Title: Staphylococcus aureus SAOUHSC_01091 – RNA 2-O ribose methyltransferase substrate binding domain-containing protein [Q2FZE0]

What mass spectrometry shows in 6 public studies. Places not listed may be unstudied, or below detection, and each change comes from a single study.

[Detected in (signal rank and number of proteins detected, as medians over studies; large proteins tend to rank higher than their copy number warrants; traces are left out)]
• cultured cells; #640 of 1500 (5 studies, 590 to 860)

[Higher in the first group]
• A549 cell infection environment vs TSB medium [ciprofloxacin-resistant Staphylococcus aureus (strain NCTC 8325 background)]: 1.5x (n=3)
• monensin-resistant mutant 2 vs susceptible parent strain [Staphylococcus aureus USA300 JE2 strains grown in Mueller-Hinton broth]: 1.3x (n=2)

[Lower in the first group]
• ciprofloxacin-resistant vs ciprofloxacin-sensitive strain, both in TSB medium [ciprofloxacin-resistant Staphylococcus aureus (strain NCTC 8325 background) vs ciprofloxacin-sensitive Staphylococcus aureus (strain NCTC 8325 background)]: 1.9x (n=3)